gltX2 – Glutamate--tRNA ligase 2 in Zymomonas mobilis

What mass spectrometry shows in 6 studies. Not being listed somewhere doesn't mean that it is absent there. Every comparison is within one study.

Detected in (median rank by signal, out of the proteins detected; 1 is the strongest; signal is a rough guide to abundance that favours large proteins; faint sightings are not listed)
  cultured cells  rank 130 of 1500 (6 studies, 110 to 160)

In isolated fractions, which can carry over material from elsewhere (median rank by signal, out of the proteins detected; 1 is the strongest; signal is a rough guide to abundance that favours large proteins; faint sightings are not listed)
  cultured cells, culture medium  rank 200 of 1200 (1 study)

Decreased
  cellobiose-adapted growth vs glucose growth — extracellular fraction (culture supernatant) of Zymomonas mobilis ZM4 expressing Caulobacter crescentus glycosyl hydrolase GH3 — 1.8× (n=3)
  sucrose-adapted growth vs glucose growth — extracellular fraction (culture supernatant) of Zymomonas mobilis ZM4 expressing Caulobacter crescentus glycosyl hydrolase GH3 — 1.5× (n=3)